**Plasmodium falciparum PF3D7_1230700 (Protein transport protein SEC13)**

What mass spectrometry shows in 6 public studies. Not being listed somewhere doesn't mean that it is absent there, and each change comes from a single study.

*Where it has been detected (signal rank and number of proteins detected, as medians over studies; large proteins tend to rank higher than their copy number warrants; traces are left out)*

cultured cells (Plasmodium falciparum with Homo sapiens) [rank 580 of 2500 (1 study)]
stage V gametocytes [rank 700 of 2300 (1 study)]
cultured cells [rank 1100 of 3800 (2 studies, 540 to 1600)]
asexual blood stage (Plasmodium falciparum with Homo sapiens) [rank 1400 of 5900 (1 study)]
gametocytes [rank 1700 of 4300 (1 study)]

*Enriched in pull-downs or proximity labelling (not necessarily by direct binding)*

PfSAMS-GFP-BirA pull-down vs wild-type NF54 control pull-down — streptavidin pull-downs from schizont-stage Plasmodium falciparum NF54 parasites cultured in human erythrocytes — 7.7x (n=3)